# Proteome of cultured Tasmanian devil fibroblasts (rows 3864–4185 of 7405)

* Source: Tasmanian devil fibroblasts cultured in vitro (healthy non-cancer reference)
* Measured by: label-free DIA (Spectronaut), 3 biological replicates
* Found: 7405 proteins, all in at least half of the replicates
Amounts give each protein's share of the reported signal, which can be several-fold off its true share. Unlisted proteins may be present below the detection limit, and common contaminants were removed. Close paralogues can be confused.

| Gene | Description | Share (ppm) | Seen in |
| --- | --- | --- | --- |
| PRRC2B | Proline rich coiled-coil 2B | 15 | 3/3 |
| NFKB1 | Nuclear factor NF-kappa-B p105 subunit | 15 | 3/3 |
| CAMLG | Guided entry of tail-anchored proteins factor | 15 | 3/3 |
| GABPB2 | GA binding protein transcription factor subunit beta 2 | 15 | 3/3 |
| PHKB | Phosphorylase b kinase regulatory subunit | 15 | 3/3 |
| A0A7N4PYM0 | Arf-GAP domain-containing protein | 15 | 3/3 |
| CA9 | Carbonic anhydrase | 15 | 3/3 |
| SLC25A17 | Solute carrier family 25 member 17 | 15 | 3/3 |
| MARK2 | Microtubule affinity regulating kinase 2 | 15 | 3/3 |
| VPS13A | Vacuolar protein sorting 13 homolog A | 15 | 3/3 |
| KIAA0930 | KIAA0930 | 15 | 3/3 |
| LOC100914943 | NTF2-related export protein | 15 | 3/3 |
| COPS7B | COP9 signalosome subunit 7B | 15 | 3/3 |
| CTU2 | Cytoplasmic tRNA 2-thiolation protein 2 | 15 | 3/3 |
| MED4 | Mediator of RNA polymerase II transcription subunit 4 | 15 | 3/3 |
| VIPAS39 | Spermatogenesis-defective protein 39 homolog | 15 | 3/3 |
| ATL1 | GB1/RHD3-type G domain-containing protein | 15 | 3/3 |
| SIN3A | SIN3 transcription regulator family member A | 15 | 3/3 |
| CRLF3 | Fibronectin type-III domain-containing protein | 15 | 3/3 |
| SARS2 | serine--tRNA ligase | 15 | 3/3 |
| USP48 | Ubiquitin carboxyl-terminal hydrolase 48 | 15 | 3/3 |
| DTNB | Dystrobrevin | 15 | 3/3 |
| TFDP1 | Transcription factor | 15 | 3/3 |
| ARL15 | ADP ribosylation factor like GTPase 15 | 15 | 3/3 |
| IGHMBP2 | Immunoglobulin mu DNA binding protein 2 | 15 | 3/3 |
| KIF11 | Kinesin family member 11 | 15 | 3/3 |
| SORCS1 | Sortilin related VPS10 domain containing receptor 1 | 15 | 3/3 |
| G3VA81 | LIM zinc-binding domain-containing protein | 15 | 3/3 |
| PRKCB | Protein kinase C | 15 | 3/3 |
| AMPD3 | AMP deaminase | 15 | 3/3 |
| SH3BP5L | SH3 domain-binding protein 5 | 15 | 3/3 |
| SESTD1 | SEC14 and spectrin domain containing 1 | 15 | 3/3 |
| IGFBP6 | Insulin like growth factor binding protein 6 | 15 | 3/3 |
| TBC1D10B | Rab-GAP TBC domain-containing protein | 15 | 3/3 |
| A0A7N4PG16 | N-acetyltransferase domain-containing protein | 15 | 3/3 |
| WDR48 | WD repeat-containing protein 48 | 15 | 3/3 |
| ZC3H7A | C3H1-type domain-containing protein | 15 | 3/3 |
| CGRRF1 | RING-type domain-containing protein | 15 | 3/3 |
| TMEM181 | Transmembrane protein 181 | 15 | 3/3 |
| RPS19BP1 | Active regulator of SIRT1 | 15 | 3/3 |
| RABEP2 | Rabaptin, RAB GTPase binding effector protein 2 | 15 | 3/3 |
| PSME3IP1 | Proteasome activator subunit 3 interacting protein 1 | 15 | 3/3 |
| TEAD3 | Transcriptional enhancer factor TEF-5 | 15 | 3/3 |
| TPRG1L | HSac2 domain-containing protein | 15 | 3/3 |
| BICD1 | BICD cargo adaptor 1 | 15 | 3/3 |
| TRAPPC2 | Trafficking protein particle complex 2 | 15 | 3/3 |
| INTS7 | Integrator complex subunit 7 | 15 | 3/3 |
| CFAP418 | Cilia- and flagella-associated protein 418 | 15 | 3/3 |
| KRI1 | Protein KRI1 homolog | 15 | 3/3 |
| FAM210A | Family with sequence similarity 210 member A | 15 | 3/3 |
| POLA1 | DNA polymerase | 15 | 3/3 |
| INTS14 | Integrator complex subunit 14 | 15 | 3/3 |
| NUDT17 | Nudix hydrolase 17 | 15 | 3/3 |
| DDX56 | ATP-dependent RNA helicase | 15 | 3/3 |
| INTS11 | Integrator complex subunit 11 | 15 | 3/3 |
| LOC100914950 | AAA+ ATPase domain-containing protein | 15 | 3/3 |
| PGPEP1 | Pyroglutamyl-peptidase I | 15 | 3/3 |
| B4GALT3 | Beta-1,4-galactosyltransferase | 15 | 3/3 |
| SMNDC1 | Survival motor neuron domain containing 1 | 15 | 3/3 |
| RAB39B | RAB39B, member RAS oncogene family | 15 | 3/3 |
| GEMIN8 | Gem nuclear organelle associated protein 8 | 15 | 3/3 |
| IDUA | Alpha-L-iduronidase | 15 | 3/3 |
| WIZ | C2H2-type domain-containing protein | 15 | 3/3 |
| ANKRD60 | Putative WW-binding domain-containing protein | 15 | 3/3 |
| TIGAR | TP53 induced glycolysis regulatory phosphatase | 15 | 3/3 |
| LOC100933809 | Tudor domain-containing protein | 15 | 3/3 |
| A0A7N4PPC7 | Clathrin adaptor alpha-adaptin appendage C-terminal subdomain domain-containing protein | 15 | 3/3 |
| CISD1 | CDGSH iron sulfur domain 1 | 15 | 3/3 |
| AMDHD2 | N-acetylglucosamine-6-phosphate deacetylase | 15 | 3/3 |
| PMVK | Phosphomevalonate kinase | 15 | 3/3 |
| ELP2 | Elongator complex protein 2 | 15 | 3/3 |
| STX16 | Syntaxin 16 | 15 | 3/3 |
| TBC1D24 | TBC1 domain family member 24 | 15 | 3/3 |
| PIK3CA | phosphatidylinositol-4,5-bisphosphate 3-kinase | 15 | 3/3 |
| NAXD | ATP-dependent (S)-NAD(P)H-hydrate dehydratase | 15 | 3/3 |
| TANGO6 | Transport and golgi organization 6 homolog | 15 | 3/3 |
| SPOUT1 | SPOUT domain containing methyltransferase 1 | 15 | 3/3 |
| WARS2 | tryptophan--tRNA ligase | 15 | 3/3 |
| TRAM2 | Translocating chain-associated membrane protein | 15 | 3/3 |
| BPHL | Biphenyl hydrolase like | 15 | 3/3 |
| MCMBP | Mini-chromosome maintenance complex-binding protein | 15 | 3/3 |
| MPI | Mannose-6-phosphate isomerase | 15 | 3/3 |
| NOL7 | Nucleolar protein 7 C-terminal domain-containing protein | 15 | 3/3 |
| TPBG | Trophoblast glycoprotein | 15 | 3/3 |
| RAB35 | RAB35, member RAS oncogene family | 15 | 3/3 |
| SLC25A51 | Solute carrier family 25 member 51 | 15 | 3/3 |
| KCNAB2 | Voltage-gated potassium channel subunit beta-1 | 15 | 3/3 |
| TFIP11 | Tuftelin-interacting protein 11 | 15 | 3/3 |
| PDXP | Pyridoxal phosphatase | 15 | 3/3 |
| PDPK1 | 3-phosphoinositide-dependent protein kinase 1 | 15 | 3/3 |
| ARHGAP10 | Rho GTPase activating protein 10 | 15 | 3/3 |
| SCRN3 | Secernin 3 | 15 | 3/3 |
| TSSC4 | U5 small nuclear ribonucleoprotein TSSC4 | 15 | 3/3 |
| C2CD2L | C2CD2 like | 15 | 3/3 |
| GLT8D2 | Glycosyltransferase 8 domain containing 2 | 15 | 3/3 |
| TPCN1 | Two pore segment channel 1 | 15 | 2/3 |
| ASXL2 | ASXL transcriptional regulator 2 | 14 | 3/3 |
| MRPS36 | Mitochondrial ribosomal protein S36 | 14 | 3/3 |
| CCNK | Cyclin K | 14 | 3/3 |
| SLC6A6 | Transporter | 14 | 3/3 |
| CYTH3 | Cytohesin 3 | 14 | 3/3 |
| MRPL46 | Large ribosomal subunit protein mL46 | 14 | 3/3 |
| RIOK1 | Serine/threonine-protein kinase RIO1 | 14 | 3/3 |
| MTFMT | Methionyl-tRNA formyltransferase, mitochondrial | 14 | 3/3 |
| ERBIN | Erbb2 interacting protein | 14 | 3/3 |
| IBA57 | Iron-sulfur cluster assembly factor IBA57 | 14 | 3/3 |
| CDKN2D | Cyclin dependent kinase inhibitor 2D | 14 | 3/3 |
| PHYKPL | 5-phosphohydroxy-L-lysine phospho-lyase | 14 | 3/3 |
| SLC4A7 | Anion exchange protein | 14 | 3/3 |
| REPS1 | RALBP1 associated Eps domain containing 1 | 14 | 3/3 |
| LOC100926101 | Sulfotransferase | 14 | 3/3 |
| EML1 | EMAP like 1 | 14 | 3/3 |
| RAB33B | RAB33B, member RAS oncogene family | 14 | 3/3 |
| MCAT | Malonyl-CoA-acyl carrier protein transacylase | 14 | 3/3 |
| IL1R1 | Interleukin 1 receptor type 1 | 14 | 3/3 |
| ERCC3 | General transcription and DNA repair factor IIH helicase subunit XPB | 14 | 3/3 |
| NRBP2 | Nuclear receptor binding protein 2 | 14 | 3/3 |
| ABCC3 | ABC-type glutathione-S-conjugate transporter | 14 | 3/3 |
| TCP11L1 | T-complex 11 like 1 | 14 | 3/3 |
| LTV1 | Protein LTV1 homolog | 14 | 3/3 |
| LOC105750091 | Transferrin-like domain-containing protein | 14 | 3/3 |
| POLR2I | DNA-directed RNA polymerase M/15kDa subunit domain-containing protein | 14 | 3/3 |
| GGPS1 | Geranylgeranyl diphosphate synthase 1 | 14 | 3/3 |
| SMAD3 | Mothers against decapentaplegic homolog | 14 | 3/3 |
| MINK1 | Misshapen like kinase 1 | 14 | 3/3 |
| MTMR3 | Phosphatidylinositol-3-phosphate phosphatase | 14 | 3/3 |
| CCDC88A | Coiled-coil domain containing 88A | 14 | 3/3 |
| KATNA1 | Katanin p60 ATPase-containing subunit A1 | 14 | 3/3 |
| RCOR1 | REST corepressor 1 | 14 | 3/3 |
| TPST2 | Protein-tyrosine sulfotransferase | 14 | 3/3 |
| ITPR2 | Inositol 1,4,5-trisphosphate receptor | 14 | 3/3 |
| OARD1 | Macro domain-containing protein | 14 | 3/3 |
| SRPK2 | SRSF protein kinase 2 | 14 | 3/3 |
| CDK5 | Uncharacterized protein | 14 | 3/3 |
| ERG28 | Ergosterol biosynthesis 28 homolog | 14 | 3/3 |
| AK4 | Adenylate kinase 4, mitochondrial | 14 | 3/3 |
| MTMR6 | phosphatidylinositol-3-phosphatase | 14 | 3/3 |
| SMYD2 | N-lysine methyltransferase SMYD2 | 14 | 3/3 |
| CARS2 | cysteine--tRNA ligase | 14 | 3/3 |
| TBK1 | TANK binding kinase 1 | 14 | 3/3 |
| RHOT2 | Mitochondrial Rho GTPase | 14 | 3/3 |
| VEZF1 | Vascular endothelial zinc finger 1 | 14 | 3/3 |
| VSNL1 | Visinin like 1 | 14 | 3/3 |
| NF2 | NF2, moesin-ezrin-radixin like (MERLIN) tumor suppressor | 14 | 3/3 |
| ADAM12 | ADAM metallopeptidase domain 12 | 14 | 2/3 |
| SAFB2 | Scaffold attachment factor B2 | 14 | 3/3 |
| ACD | Shelterin complex subunit TPP1/Est3 domain-containing protein | 14 | 3/3 |
| ENPP5 | Ectonucleotide pyrophosphatase/phosphodiesterase family member 5 | 14 | 3/3 |
| ALG2 | Alpha-1,3/1,6-mannosyltransferase ALG2 | 14 | 3/3 |
| TPST1 | Protein-tyrosine sulfotransferase | 14 | 3/3 |
| UBAC2 | UBA domain containing 2 | 14 | 3/3 |
| GCHFR | GTP cyclohydrolase 1 feedback regulatory protein | 14 | 3/3 |
| TMEM161B | Transmembrane protein 161B | 14 | 3/3 |
| SCAF8 | SR-related CTD associated factor 8 | 14 | 3/3 |
| HEBP1 | Heme binding protein 1 | 14 | 3/3 |
| ATRX | DNA helicase | 14 | 3/3 |
| LARP4 | La ribonucleoprotein 4 | 14 | 3/3 |
| C4H1orf52 | CA052 protein | 14 | 3/3 |
| MARCHF5 | Membrane associated ring-CH-type finger 5 | 14 | 3/3 |
| LARP4B | HTH La-type RNA-binding domain-containing protein | 14 | 3/3 |
| STX8 | Syntaxin 8 | 14 | 3/3 |
| CRELD1 | protein disulfide-isomerase | 14 | 3/3 |
| UTP20 | UTP20 small subunit processome component | 14 | 3/3 |
| UTP25 | U3 small nucleolar RNA-associated protein 25 homolog | 14 | 3/3 |
| PPIE | Peptidyl-prolyl cis-trans isomerase E | 14 | 3/3 |
| NDUFB7 | NADH dehydrogenase [ubiquinone] 1 beta subcomplex subunit 7 | 14 | 3/3 |
| JMJD6 | JmjC domain-containing protein | 14 | 3/3 |
| ALDH3A1 | Aldehyde dehydrogenase | 14 | 3/3 |
| SULF1 | Extracellular sulfatase | 14 | 3/3 |
| GGCT | gamma-glutamylcyclotransferase | 14 | 3/3 |
| CNEP1R1 | Nuclear envelope phosphatase-regulatory subunit 1 | 14 | 3/3 |
| CHEK2 | Checkpoint kinase 2 | 14 | 3/3 |
| CDC42EP5 | CDC42 effector protein 5 | 14 | 3/3 |
| TUSC3 | Tumor suppressor candidate 3 | 14 | 3/3 |
| MRPL1 | Mitochondrial ribosomal protein L1 | 14 | 3/3 |
| RAP2C | Ras-related protein Rap-2 | 14 | 3/3 |
| TIMELESS | Timeless circadian regulator | 14 | 3/3 |
| TLE3 | TLE family member 3, transcriptional corepressor | 14 | 3/3 |
| RPTOR | Regulatory associated protein of MTOR complex 1 | 14 | 3/3 |
| PAQR7 | Progestin and adipoQ receptor family member 7 | 14 | 3/3 |
| PPP1R21 | Protein phosphatase 1 regulatory subunit 21 | 14 | 3/3 |
| TAOK1 | TAO kinase 1 | 14 | 3/3 |
| WDR74 | WD repeat domain 74 | 14 | 3/3 |
| SCARB1 | Scavenger receptor class B member 1 | 14 | 3/3 |
| POP1 | POP1 homolog, ribonuclease P/MRP subunit | 14 | 3/3 |
| NCBP2 | Nuclear cap-binding protein subunit 2 | 14 | 3/3 |
| GRK6 | G protein-coupled receptor kinase 6 | 14 | 3/3 |
| PPP1R10 | Serine/threonine-protein phosphatase 1 regulatory subunit 10 | 14 | 3/3 |
| RBM34 | RNA binding motif protein 34 | 14 | 3/3 |
| DDX41 | RNA helicase | 14 | 3/3 |
| G3VDH5 | [tau protein] kinase | 14 | 3/3 |
| MFSD13A | Major facilitator superfamily domain containing 13A | 14 | 3/3 |
| KIFBP | KIF-binding protein | 14 | 3/3 |
| METTL26 | Methyltransferase like 26 | 14 | 3/3 |
| ACTR6 | Actin related protein 6 | 14 | 3/3 |
| NSUN5 | NOP2/Sun RNA methyltransferase 5 | 14 | 3/3 |
| PCM1 | Pericentriolar material 1 | 14 | 3/3 |
| CDH2 | Cadherin 2 | 14 | 3/3 |
| TEX10 | Testis expressed 10 | 14 | 3/3 |
| A0A7N4P4P1 | RRM domain-containing protein | 14 | 3/3 |
| DLC1 | DLC1 Rho GTPase activating protein | 14 | 3/3 |
| RACGAP1 | Rac GTPase activating protein 1 | 14 | 3/3 |
| ENO3 | phosphopyruvate hydratase | 14 | 3/3 |
| FRMD6 | FERM domain-containing protein | 14 | 3/3 |
| COX15 | Cytochrome c oxidase assembly homolog COX15 | 14 | 3/3 |
| LPIN1 | phosphatidate phosphatase | 14 | 3/3 |
| EDEM2 | alpha-1,2-Mannosidase | 14 | 2/3 |
| ZNF638 | Zinc finger protein 638 | 14 | 3/3 |
| SDF2 | Stromal cell derived factor 2 | 14 | 3/3 |
| FAM111A | Uncharacterized protein | 14 | 3/3 |
| RAB24 | RAB24, member RAS oncogene family | 14 | 3/3 |
| CSNK1G2 | non-specific serine/threonine protein kinase | 14 | 3/3 |
| TM2D3 | TM2 domain containing 3 | 14 | 3/3 |
| AKT1S1 | AKT1 substrate 1 | 14 | 3/3 |
| SLC39A10 | Solute carrier family 39 member 10 | 14 | 3/3 |
| ANKRD13A | Ankyrin repeat domain 13A | 14 | 3/3 |
| MRPL40 | Large ribosomal subunit protein mL40 | 14 | 3/3 |
| TARBP2 | RISC-loading complex subunit TARBP2 | 14 | 3/3 |
| BRMS1 | BRMS1 transcriptional repressor and anoikis regulator | 14 | 3/3 |
| TOP3A | DNA topoisomerase | 14 | 3/3 |
| DDX49 | RNA helicase | 14 | 3/3 |
| NT5C3B | 5'-nucleotidase | 14 | 3/3 |
| UBE2A | Ubiquitin conjugating enzyme E2 A | 13 | 3/3 |
| PHLDA2 | PH domain-containing protein | 13 | 3/3 |
| PCLAF | PCNA-associated factor | 13 | 3/3 |
| BAZ2B | Bromodomain adjacent to zinc finger domain 2B | 13 | 3/3 |
| SRPK3 | SRSF protein kinase 3 | 13 | 3/3 |
| SMG8 | Nonsense-mediated mRNA decay factor SMG8 | 13 | 3/3 |
| ASH2L | ASH2 like, histone lysine methyltransferase complex subunit | 13 | 3/3 |
| CUX1 | Homeobox protein cut-like | 13 | 3/3 |
| ST7 | Suppression of tumorigenicity 7 | 13 | 3/3 |
| ACTR3B | Actin related protein 3B | 13 | 3/3 |
| LOC116423214 | Heat shock 70 kDa protein 1-like | 13 | 3/3 |
| PLEKHA8 | Pleckstrin homology domain-containing family A member 8 | 13 | 3/3 |
| BCLAF1 | BCL2 associated transcription factor 1 | 13 | 3/3 |
| RXRB | Retinoid X receptor beta | 13 | 3/3 |
| RAD9A | Cell cycle checkpoint control protein | 13 | 3/3 |
| RECQL | ATP-dependent DNA helicase | 13 | 3/3 |
| C19orf54 | Actin maturation protease | 13 | 3/3 |
| NECAP1 | NECAP PHear domain-containing protein | 13 | 3/3 |
| JAM3 | Junctional adhesion molecule 3 | 13 | 3/3 |
| MAIP1 | Matrix AAA peptidase interacting protein 1 | 13 | 3/3 |
| COMMD3 | COMM domain-containing protein 3 | 13 | 3/3 |
| SQSTM1 | Sequestosome 1 | 13 | 3/3 |
| ARHGAP18 | Rho GTPase activating protein 18 | 13 | 3/3 |
| VPS39 | VPS39 subunit of HOPS complex | 13 | 3/3 |
| RMND5A | RING-type E3 ubiquitin transferase | 13 | 3/3 |
| TNFSF10 | Tumor necrosis factor ligand superfamily member | 13 | 3/3 |
| C2CD5 | C2 calcium dependent domain containing 5 | 13 | 3/3 |
| WTAP | Pre-mRNA-splicing regulator WTAP | 13 | 3/3 |
| VAMP7 | Vesicle associated membrane protein 7 | 13 | 3/3 |
| PEX14 | Peroxisomal membrane protein PEX14 | 13 | 3/3 |
| SHQ1 | Protein SHQ1 homolog | 13 | 3/3 |
| HS2ST1 | Heparan sulfate 2-O-sulfotransferase 1 | 13 | 3/3 |
| IL13RA1 | Fibronectin type-III domain-containing protein | 13 | 3/3 |
| RFLNB | Refilin B | 13 | 3/3 |
| MGAT1 | Alpha-1,3-mannosyl-glycoprotein 2-beta-N-acetylglucosaminyltransferase | 13 | 3/3 |
| TMEM167B | Protein kish | 13 | 3/3 |
| PIP5KL1 | PIPK domain-containing protein | 13 | 3/3 |
| ANKRD17 | Ankyrin repeat domain 17 | 13 | 3/3 |
| SCAMP1 | Secretory carrier-associated membrane protein | 13 | 3/3 |
| MAN1B1 | alpha-1,2-Mannosidase | 13 | 3/3 |
| ITSN2 | Intersectin 2 | 13 | 3/3 |
| HECTD3 | HECT domain E3 ubiquitin protein ligase 3 | 13 | 3/3 |
| MRPS15 | Small ribosomal subunit protein uS15m | 13 | 3/3 |
| TIPRL | TIP41-like protein | 13 | 3/3 |
| PKN3 | protein kinase C | 13 | 3/3 |
| EDC3 | Enhancer of mRNA-decapping protein 3 | 13 | 3/3 |
| SLC30A5 | Zinc transporter | 13 | 3/3 |
| SNX24 | Sorting nexin 24 | 13 | 3/3 |
| TRAPPC11 | Trafficking protein particle complex subunit 11 | 13 | 3/3 |
| LOC100932783 | NADP-dependent oxidoreductase domain-containing protein | 13 | 3/3 |
| A0A7N4UXM6 | Lipid droplet-associated hydrolase | 13 | 3/3 |
| LOC100929612 | AP complex mu/sigma subunit domain-containing protein | 13 | 3/3 |
| LTBR | Lymphotoxin beta receptor | 13 | 3/3 |
| NEXN | Nexilin F-actin binding protein | 13 | 3/3 |
| DNM1 | dynamin GTPase | 13 | 3/3 |
| ATE1 | Arginyl-tRNA--protein transferase 1 | 13 | 3/3 |
| PPP2R2D | Serine/threonine-protein phosphatase 2A 55 kDa regulatory subunit B | 13 | 3/3 |
| NAB2 | NGFI-A binding protein 2 | 13 | 3/3 |
| CERS5 | Ceramide synthase 5 | 13 | 3/3 |
| MRPL3 | Large ribosomal subunit protein uL3m | 13 | 3/3 |
| POLD2 | DNA polymerase delta subunit 2 | 13 | 3/3 |
| CSPG4 | Chondroitin sulfate proteoglycan 4 | 13 | 3/3 |
| OCRL | phosphoinositide 5-phosphatase | 13 | 3/3 |
| A0A7N4PGY2 | IF rod domain-containing protein | 13 | 3/3 |
| FBXL15 | F-box and leucine rich repeat protein 15 | 13 | 3/3 |
| TRAPPC13 | Trafficking protein particle complex subunit 13 | 13 | 3/3 |
| PRKAB2 | Association with the SNF1 complex (ASC) domain-containing protein | 13 | 3/3 |
| UBE2G1 | Ubiquitin conjugating enzyme E2 G1 | 13 | 3/3 |
| GCC2 | GRIP and coiled-coil domain containing 2 | 13 | 3/3 |
| LOC100925190 | Phosphoglycerate kinase | 13 | 3/3 |
| FARS2 | phenylalanine--tRNA ligase | 13 | 3/3 |
| RPP30 | Ribonuclease P/MRP subunit p30 | 13 | 3/3 |
| A0A7N4V7Z2 | Cyclin-dependent kinases regulatory subunit | 13 | 3/3 |
| TMEM38B | Transmembrane protein 38B | 13 | 3/3 |
| INPP5F | Inositol polyphosphate-5-phosphatase F | 13 | 3/3 |
| EXOC8 | Exocyst complex component 8 | 13 | 3/3 |
| GK | glycerol kinase | 13 | 3/3 |
| ZC3H14 | Zinc finger CCCH domain-containing protein 14 | 13 | 3/3 |
| CRIPT | Cysteine-rich PDZ-binding protein | 13 | 3/3 |
| NABP2 | Nucleic acid binding protein 2 | 13 | 3/3 |
| ATPAF2 | ATP synthase mitochondrial F1 complex assembly factor 2 | 13 | 3/3 |
| SUGP2 | SURP and G-patch domain containing 2 | 13 | 3/3 |
| ELAC2 | Zinc phosphodiesterase ELAC protein 2 | 13 | 3/3 |
| IMP4 | Brix domain-containing protein | 13 | 3/3 |
| DNAJC25 | DnaJ homolog subfamily C member 25 | 13 | 3/3 |
| NUDT4 | diphosphoinositol-polyphosphate diphosphatase | 13 | 3/3 |
| GAN | Gigaxonin | 13 | 3/3 |
| MXRA5 | Matrix remodeling associated 5 | 13 | 3/3 |
| PATL1 | PAT1 homolog 1, processing body mRNA decay factor | 13 | 3/3 |
| KIF13B | Kinesin family member 13B | 13 | 3/3 |
| ANAPC4 | Anaphase-promoting complex subunit 4 | 13 | 3/3 |
| LOC100915598 | G-protein coupled receptors family 3 profile domain-containing protein | 13 | 3/3 |
| ARID1A | AT-rich interaction domain 1A | 13 | 3/3 |
| NUMBL | Numb-like protein | 13 | 3/3 |
| DAPK2 | Death associated protein kinase 2 | 13 | 3/3 |
| RUNX2 | Runt-related transcription factor | 13 | 3/3 |
| CYLD | Ubiquitin carboxyl-terminal hydrolase CYLD | 13 | 3/3 |
| UTP3 | UTP3 small subunit processome component | 13 | 3/3 |
| SHARPIN | SHANK associated RH domain interactor | 13 | 3/3 |
| METTL3 | Methyltransferase 3, N6-adenosine-methyltransferase complex catalytic subunit | 13 | 3/3 |